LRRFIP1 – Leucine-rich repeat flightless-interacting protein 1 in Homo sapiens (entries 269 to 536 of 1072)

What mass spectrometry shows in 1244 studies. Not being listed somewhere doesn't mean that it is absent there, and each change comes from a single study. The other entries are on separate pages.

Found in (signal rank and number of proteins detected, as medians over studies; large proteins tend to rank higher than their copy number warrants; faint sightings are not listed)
* DLD-1 cells [no. 900 of 3800 (9 studies, middle half 720 to 1500)]
* ACH-3P cells [no. 740 of 2600 (1 study)]
* Caki-2 cells [no. 840 of 3300 (1 study)]
* thymus [no. 810 of 3100 (1 study)]
* HMy2.C1R cells [no. 1300 of 7700 (1 study)]
* bone marrow leukemic blasts [no. 690 of 2200 (1 study)]
* LX-2 cells [no. 1300 of 7300 (2 studies, 1100 to 1400)]
* amnion [no. 680 of 2100 (1 study)]
* mesangial cells [no. 1200 of 6800 (1 study)]
* pancreatic stellate cells [no. 970 of 4200 (1 study)]
* MOLT-4 cells [no. 1100 of 5600 (2 studies, 930 to 1300)]
* bone marrow stromal stem cells [no. 900 of 3700 (1 study)]
* tumor interstitial fluid [no. 710 of 2200 (1 study)]
* pericytes (Homo sapiens with Human immunodeficiency virus 1 with Severe acute respiratory syndrome coronavirus 2) [no. 1200 of 6500 (1 study)]
* acute myeloid leukemia cells [no. 980 of 4300 (1 study)]
* myoblasts (Homo sapiens with Zika virus) [no. 860 of 3300 (1 study)]
* AML cells [no. 1200 of 5800 (4 studies, 200 to 1900)]
* NB1 cells [no. 1400 of 8300 (2 studies, 490 to 2300)]
* nasal mucosa [no. 960 of 4000 (1 study)]
* Hs 766T cells [no. 740 of 2400 (2 studies, 720 to 770)]
* osteosarcoma cells [no. 1300 of 7100 (1 study)]
* HT-1080 cells [no. 1100 of 5000 (5 studies, 490 to 2000)]
* HGEK-16 gingival keratinocytes [no. 850 of 3100 (1 study)]
* choroid plexus organoids [no. 1200 of 6300 (1 study)]
* myoblasts [no. 790 of 2700 (2 studies, 730 to 860)]
* SiHa cells (Homo sapiens with Human papillomavirus type 16) [no. 960 of 3900 (1 study)]
* MDA-MB-231 cells [no. 990 of 4200 (39 studies, middle half 670 to 1500)]
* BT-20 cells [no. 1200 of 6000 (2 studies, 610 to 1800)]
* AMO-1 cells [no. 970 of 3900 (2 studies, 950 to 990)]
* BLM cells [no. 1400 of 7700 (1 study)]
* head and neck squamous cell carcinoma tumor [no. 1500 of 9200 (1 study)]
* NCI-H1975 cells [no. 1100 of 5500 (2 studies, 1100 to 1200)]
* intestinal organoid monolayers (Homo sapiens with microbial community) [no. 1200 of 6300 (1 study)]
* KARPAS-45 cells [no. 900 of 3400 (1 study)]
* PEER cells [no. 910 of 3400 (1 study)]
* osteoblasts [no. 1300 of 7100 (1 study)]
* HGEK-16 gingival keratinocytes (Homo sapiens with Aggregatibacter aphrophilus with Aggregatibacter actinomycetemcomitans) [no. 900 of 3300 (1 study)]
* LNCaP cells [no. 1100 of 5000 (8 studies, middle half 880 to 2200)]
* Calu-3 cells [no. 1400 of 7400 (2 studies, 980 to 1700)]
* SK-N-SH cells (Homo sapiens with Severe acute respiratory syndrome coronavirus 2) [no. 1100 of 4600 (1 study)]
* gastric cancer cell lines [no. 1400 of 7500 (1 study)]
* ALL-SIL cells [no. 910 of 3300 (1 study)]
* RPE1 cells [no. 980 of 3800 (4 studies, 850 to 1500)]
* HUVEC-CS cells [no. 1200 of 5900 (1 study)]
* HCA2 fibroblasts [no. 700 of 2000 (1 study)]
* prefrontal cortex [no. 1500 of 8500 (1 study)]
* BT-549 cells [no. 1200 of 5900 (4 studies, 870 to 2100)]
* OCI-AML2 cells [no. 1100 of 4400 (2 studies, 300 to 1800)]
* circulating osteoprogenitor cells [no. 860 of 2900 (1 study)]
* A549 cells (Homo sapiens with Severe acute respiratory syndrome coronavirus 2) [no. 1000 of 4100 (4 studies, 470 to 1700)]
* mobilized peripheral blood CD34+ cells [no. 1500 of 8300 (1 study)]
* DKFZ-BT66 cells [no. 1200 of 5700 (1 study)]
* podocytes [no. 840 of 2700 (2 studies, 490 to 1200)]
* tonsil [no. 1100 of 5000 (1 study)]
* articular chondrocytes [no. 1400 of 7200 (1 study)]
* CD8+ CAR-T cells [no. 1300 of 6400 (1 study)]
* HFF-1 cells [no. 1100 of 4700 (4 studies, 870 to 2200)]
* PL45 cells [no. 820 of 2500 (1 study)]
* Ewing sarcoma xenograft tumors (Homo sapiens with Mus musculus) [no. 1200 of 5600 (1 study)]
* LP-1 cells [no. 1500 of 8100 (1 study)]
* Ramos cells [no. 1200 of 5500 (4 studies, 940 to 1600)]
* aortic smooth muscle cells [no. 1200 of 5300 (1 study)]
* OVCAR-8 cells [no. 1300 of 6000 (3 studies, 750 to 1600)]
* ileum [no. 1000 of 3500 (1 study)]
* uterine fluid [no. 830 of 2400 (1 study)]
* ovarian tumor [no. 1400 of 7300 (3 studies, 1100 to 1800)]
* CD34+ bone marrow cells [no. 1100 of 4100 (1 study)]
* MV4-11 cells [no. 1400 of 6700 (5 studies, 590 to 1900)]
* bone marrow mesenchymal stem cells [no. 1300 of 5500 (2 studies, 1200 to 1300)]
* Capan-2 cells [no. 840 of 2400 (3 studies, 680 to 910)]
* SeAx cells [no. 1000 of 3500 (1 study)]
* jejunal enterocytes [no. 1300 of 6200 (1 study)]
* H1688 cells [no. 800 of 2200 (1 study)]
* IGROV1 cells [no. 1200 of 5200 (1 study)]
* U251 cells [no. 1300 of 5400 (3 studies, 850 to 2000)]
* granulosa cells [no. 1100 of 4000 (4 studies, 620 to 1500)]
* OCI cells [no. 920 of 2900 (1 study)]
* SUM159PT cells [no. 1300 of 5600 (5 studies, 700 to 2000)]
* bone marrow [no. 1100 of 3800 (2 studies, 770 to 1400)]
* blood platelets [no. 880 of 2600 (4 studies, 450 to 1000)]
* macrophages [no. 1000 of 3600 (2 studies, 560 to 1500)]
* pancreatic tumor [no. 1200 of 5100 (4 studies, 980 to 1500)]
* iPSC-derived retinal pigment epithelium [no. 1500 of 7600 (1 study)]
* EGI-1 cells [no. 1300 of 5800 (1 study)]
* HFF-1 cells (Homo sapiens with Human betaherpesvirus 5) [no. 1300 of 5100 (1 study)]
* OECM-1 cells [no. 1400 of 6700 (1 study)]
* SET-2 cells [no. 1400 of 5900 (1 study)]
* platelets [no. 1000 of 3500 (4 studies, 390 to 2400)]
* MDA-MB-231-LM2 cells [no. 1300 of 5600 (1 study)]
* prostate tumor xenograft [no. 700 of 1500 (1 study)]
* HFF-1 cells (Homo sapiens with Monkeypox virus) [no. 1000 of 3000 (1 study)]
* ARPE-19 cells [no. 1500 of 6600 (2 studies, 530 to 2400)]
* retinal pigment epithelium [no. 1500 of 7100 (1 study)]
* PC-3 cells [no. 1500 of 6400 (7 studies, 540 to 2600)]
* NUGC cells [no. 860 of 2200 (1 study)]
* nasal secretions [no. 680 of 1400 (1 study)]
* pancreatic cancer cells [no. 1400 of 6300 (3 studies, 1300 to 2400)]
* LN-18 cells [no. 870 of 2300 (1 study)]
* epidermis [no. 870 of 2300 (3 studies, 450 to 1700)]
* SK-N-SH cells (Homo sapiens with Japanese encephalitis virus) [no. 1000 of 3200 (1 study)]
* SNU-475 cells [no. 590 of 1000 (1 study)]
* P12-ICHIKAWA cells [no. 1100 of 3300 (1 study)]
* 92-1 cells [no. 1000 of 2900 (1 study)]
* T24 cells [no. 1200 of 4400 (4 studies, 720 to 2100)]
* colon goblet cells [no. 1500 of 6800 (1 study)]
* T-ALL cells [no. 860 of 2100 (1 study)]
* infrarenal aorta [no. 910 of 2300 (1 study)]
* esophagus [no. 1100 of 3400 (5 studies, 680 to 2500)]
* RMG-1 cells [no. 940 of 2500 (1 study)]
* HMC3 cells [no. 1700 of 8100 (2 studies, 1100 to 2300)]
* SK-N-SH cells (Homo sapiens with West Nile virus) [no. 1100 of 3200 (1 study)]
* trophectoderm stem cells [no. 1000 of 3000 (1 study)]
* iPSC-derived macrophages [no. 1300 of 4500 (4 studies, 950 to 1800)]
* Huh7 cells (Homo sapiens with SARS coronavirus) [no. 1500 of 6500 (1 study)]
* KM12C cells [no. 1600 of 6800 (1 study)]
* UT-7 cells [no. 1500 of 5900 (1 study)]
* breast cell lines [no. 920 of 2300 (1 study)]
* patient-derived tumoroids [no. 1600 of 6600 (1 study)]
* MelJuSo cells [no. 1400 of 5000 (2 studies, 1200 to 1500)]
* SW48 cells [no. 1100 of 3400 (1 study)]
* NLF cells [no. 1200 of 3600 (1 study)]
* pancreatic ductal adenocarcinoma xenograft (Homo sapiens with Mus musculus) [no. 1000 of 2800 (1 study)]
* carotid atherosclerotic plaque [no. 1100 of 3000 (2 studies, 660 to 1500)]
* leukocytes [no. 580 of 880 (1 study)]
* SK-BR-3 cells [no. 1500 of 5600 (3 studies, 630 to 1800)]
* HMEC-1 cells [no. 1100 of 3300 (1 study)]
* KM12 cells [no. 1500 of 5500 (2 studies, 690 to 2200)]
* HL-60 cells [no. 1200 of 3800 (5 studies, 510 to 1600)]
* MOLM-13 cells [no. 1400 of 4800 (4 studies, 600 to 2400)]
* Kasumi-1 cells [no. 1300 of 4200 (3 studies, 470 to 1900)]
* OMM2.3 cells [no. 1100 of 3300 (1 study)]
* MFM223 and MDA-MB-231 cells [no. 1700 of 6900 (1 study)]
* transplanted colon organoids [no. 1400 of 4700 (1 study)]
* BxPC-3 cells [no. 1200 of 3300 (3 studies, 780 to 1200)]
* skin fibroblasts [no. 1300 of 4300 (8 studies, middle half 670 to 1700)]
* BT-474 cells [no. 1500 of 5800 (4 studies, 950 to 1800)]
* lung [no. 1100 of 2900 (10 studies, middle half 720 to 1600)]
* pancreatic tumor epithelium [no. 1100 of 3200 (1 study)]
* H1792 cells [no. 1100 of 2900 (1 study)]
* HK-2 cells (Homo sapiens with Severe acute respiratory syndrome coronavirus 2) [no. 1300 of 4300 (1 study)]
* testicular peritubular cells [no. 1000 of 2600 (2 studies, 560 to 1500)]
* LS174T cells [no. 1400 of 4700 (2 studies, 680 to 2100)]
* cholangiocytes [no. 1800 of 7500 (1 study)]
* MCF-7 cells [no. 1400 of 4600 (31 studies, middle half 1100 to 1900)]
* Huh7 cells (Homo sapiens with MERS coronavirus) [no. 1700 of 6900 (1 study)]
* tumor pericytes [no. 1500 of 5600 (1 study)]
* A431 cells [no. 1800 of 7900 (3 studies, 1500 to 2300)]
* A375 cells [no. 1600 of 5800 (15 studies, middle half 890 to 2000)]
* pericytes [no. 1700 of 6500 (1 study)]
* sonicate fluid [no. 900 of 1900 (2 studies, 630 to 1200)]
* tumor-associated macrophages [no. 1400 of 4700 (2 studies, 1100 to 1800)]
* small airway [no. 1100 of 2600 (1 study)]
* 22Rv1 cells [no. 1500 of 5100 (8 studies, middle half 1200 to 2000)]
* H4 neuroglioma cells [no. 1200 of 3500 (1 study)]
* H441 cells [no. 1800 of 7600 (3 studies, 970 to 2200)]
* HEK293T cells [no. 1600 of 5500 (42 studies, middle half 1200 to 2200)]
* OVCAR-3 cells [no. 1800 of 7300 (3 studies, 1300 to 5000)]
* SW480 cells [no. 1700 of 6700 (8 studies, middle half 1400 to 2300)]
* CA1 region of hippocampus [no. 1500 of 5300 (1 study)]
* oral squamous cell carcinoma [no. 1400 of 4600 (1 study)]
* carotid artery [no. 980 of 2200 (1 study)]
* SGBS preadipocytes [no. 1100 of 2600 (1 study)]
* endothelial cells [no. 1400 of 4300 (1 study)]
* lung tumor [no. 1500 of 4700 (5 studies, 700 to 2100)]
* OCI-AML3 cells [no. 1500 of 5100 (2 studies, 720 to 2300)]
* dermal fibroblasts [no. 1600 of 5300 (10 studies, middle half 1200 to 2200)]
* SW620 cells [no. 1700 of 6700 (4 studies, 750 to 2200)]
* EBC-1 cells [no. 1500 of 5000 (2 studies, 580 to 2400)]
* urinary bladder [no. 1200 of 3100 (2 studies, 590 to 1800)]
* embryonic stem cells [no. 1800 of 7200 (5 studies, 1700 to 4200)]
* iPSC-derived microglia [no. 1500 of 4800 (4 studies, 450 to 2200)]
* SK-N-SH cells [no. 1200 of 3300 (1 study)]
* kidney cortex [no. 1500 of 4600 (2 studies, 1400 to 1600)]
* cervical squamous cell carcinoma cells [no. 1700 of 6300 (1 study)]
* MEG-01 cells [no. 1900 of 7300 (2 studies, 1400 to 2300)]
* jejunal enteroids [no. 1800 of 6700 (1 study)]
* SK-HEP-1 cells [no. 1300 of 3600 (1 study)]
* breast tumor [no. 1400 of 4100 (7 studies, 610 to 2500)]
* H292 cells [no. 900 of 1700 (1 study)]
* prostate tumor orthograft (Homo sapiens with Mus musculus) [no. 1200 of 3000 (1 study)]
* aortic endothelial cells [no. 1700 of 6100 (2 studies, 640 to 2800)]
* pancreatic duct-like organoids [no. 1600 of 5200 (2 studies, 1200 to 2000)]
* HAP1 cells [no. 1900 of 7000 (12 studies, middle half 1500 to 2500)]
* iPSC-derived endothelial cells [no. 1800 of 6700 (1 study)]
* hematopoietic stem cells [no. 1300 of 3500 (1 study)]
* hTERT-BJ-5ta fibroblasts [no. 1100 of 2300 (1 study)]
* MCF10A cells [no. 1300 of 3400 (11 studies, middle half 770 to 1500)]
* fibroblastic foci [no. 1200 of 2700 (1 study)]
* epithelial cells [no. 1200 of 2900 (1 study)]
* prostate cancer cells [no. 1900 of 7100 (3 studies, 930 to 3300)]
* Huh7 cells (Homo sapiens with Severe acute respiratory syndrome coronavirus 2) [no. 1700 of 5900 (2 studies, 1100 to 2300)]
* iPSC-derived cortical neurons [no. 1500 of 4600 (1 study)]
* BEAS-2B cells [no. 1600 of 5200 (2 studies)]
* brain microvascular endothelial cells [no. 1600 of 4900 (5 studies, 1500 to 2100)]
* WPMY-1 cells [no. 1300 of 3100 (1 study)]
* bone marrow plasma cells [no. 1600 of 4900 (2 studies, 640 to 2600)]
* primary hepatocytes [no. 1700 of 5400 (2 studies, 1400 to 2000)]
* SUP-T1 cells [no. 1200 of 2700 (2 studies, 900 to 1500)]
* BE(2)-C cells [no. 1700 of 5400 (2 studies, 760 to 2600)]
* gingival crevicular fluid (Homo sapiens with microbial community) [no. 1100 of 2500 (1 study)]
* Huh7 xenograft tumor (Homo sapiens with Mus musculus) [no. 1500 of 4400 (1 study)]
* fibroblasts [no. 1700 of 5700 (6 studies, 300 to 3700)]
* Burkitt lymphoma tumor [no. 1600 of 4900 (1 study)]
* UM-UC-3 cells [no. 1600 of 5200 (1 study)]
* PC-3 and PC-3M cells [no. 1200 of 2600 (1 study)]
* iPSC-derived myoblasts [no. 1800 of 5700 (1 study)]
* chronic lymphocytic leukemia cells [no. 1400 of 3600 (2 studies, 1300 to 1500)]
* pancreatic islets [no. 1600 of 4700 (3 studies, 520 to 3600)]
* colon [no. 1600 of 4400 (5 studies, 650 to 1800)]
* MUTZ-3 cells [no. 1500 of 4200 (1 study)]
* vertebra [no. 1800 of 5700 (1 study)]
* intermediate monocytes [no. 1500 of 4100 (1 study)]
* Caco-2 cells [no. 1800 of 6000 (4 studies, 100 to 3500)]
* SK-N-BE(2) cells [no. 1900 of 6600 (2 studies, 1800 to 2000)]
* glioblastoma cells [no. 1700 of 5200 (4 studies, 1300 to 2100)]
* A375R cells [no. 1800 of 5600 (1 study)]
* menstrual blood-derived mesenchymal stem cells [no. 850 of 1300 (1 study)]
* thoracic aorta [no. 2000 of 6800 (1 study)]
* RD cells [no. 2100 of 7700 (2 studies, 1900 to 2300)]
* KM12SM cells [no. 2000 of 6700 (1 study)]
* B-ALL cells [no. 1000 of 1800 (1 study)]
* induced pluripotent stem cells [no. 2100 of 7700 (15 studies, middle half 1600 to 3800)]
* TIG-3 cells [no. 2000 of 6700 (1 study)]
* U2OS cells [no. 1700 of 5200 (18 studies, middle half 1400 to 2000)]
* HFFF-TERT fibroblasts (Homo sapiens with human cytomegalovirus) [no. 1800 of 5800 (1 study)]
* iPSC-derived cardiomyocytes [no. 1900 of 6100 (6 studies, 1400 to 4100)]
* H1299 cells [no. 2100 of 7300 (3 studies, 890 to 2200)]
* GSC456 glioblastoma stem cells [no. 2000 of 7000 (1 study)]
* NT2-D1 cells [no. 1700 of 4800 (1 study)]
* NCI-H838 cells [no. 1400 of 3100 (1 study)]
* AGS cells [no. 1800 of 5300 (3 studies, 1300 to 2000)]
* HEL cells [no. 1800 of 5500 (1 study)]
* neuroblastoma cells [no. 1200 of 2300 (2 studies, 470 to 1900)]
* bone marrow mesenchymal stromal cells [no. 1700 of 4800 (2 studies, 960 to 2500)]
* sputum [no. 1100 of 1800 (1 study)]
* Expi293F cells [no. 1400 of 3400 (1 study)]
* esophageal epithelium [no. 1200 of 2500 (1 study)]
* CuFi-5 cells [no. 1500 of 3700 (1 study)]
* CD4+ CAR-T cells [no. 1800 of 5100 (1 study)]
* SK-N-BE(2) cells (Homo sapiens with Human alphaherpesvirus 3) [no. 1900 of 5600 (1 study)]
* Huh7 cells [no. 2100 of 7300 (10 studies, middle half 1700 to 2500)]
* umbilical vein endothelial cells [no. 1800 of 5400 (5 studies, 930 to 3300)]
* 293T cells [no. 2200 of 7600 (1 study)]
* pancreas [no. 1700 of 4500 (5 studies, 1500 to 3000)]
* hepatocyte spheroids [no. 1400 of 3200 (3 studies, 1100 to 1900)]
* 293T cells (Homo sapiens with Severe acute respiratory syndrome coronavirus 2) [no. 2200 of 7600 (1 study)]
* MKN cells [no. 1200 of 2200 (1 study)]
* T47D cells [no. 1700 of 4800 (7 studies, 640 to 2400)]
* HepAD38 cells [no. 1700 of 4400 (1 study)]
* hepatocytes [no. 1600 of 4100 (7 studies, 1300 to 2100)]
* bone marrow mesenchymal progenitor cells [no. 1500 of 3500 (1 study)]
* melanoma tumor [no. 1300 of 2700 (1 study)]
* K562 cells [no. 2000 of 6000 (20 studies, middle half 1600 to 2500)]
* Huh1 cells [no. 2000 of 5900 (2 studies, 960 to 3000)]
* EA.hy926 cells [no. 2300 of 7900 (2 studies, 1600 to 3000)]
* SaOS-2 cells [no. 1900 of 5400 (2 studies, 1200 to 2600)]
* skull [no. 1700 of 4200 (2 studies, 1400 to 1900)]
* DAOY cells [no. 2000 of 5900 (2 studies, 1600 to 2400)]
* femoral artery [no. 1600 of 3600 (1 study)]
* Tig120 fibroblasts [no. 1500 of 3500 (1 study)]
* colorectal tumor [no. 1700 of 4000 (5 studies, 1500 to 2300)]
* Flp-In T-REx 293 cells [no. 2400 of 8300 (1 study)]
* iPS cells [no. 2200 of 7100 (2 studies, 2000 to 2400)]
* UMRC-2 cells [no. 1300 of 2400 (1 study)]
* colon mucosa [no. 1600 of 3700 (4 studies, 1100 to 2000)]
* pancreatic stroma [no. 1200 of 2000 (1 study)]
* iPSC-derived dopaminergic neurons [no. 2500 of 8800 (1 study)]
* IMR-32 cells [no. 1500 of 3200 (1 study)]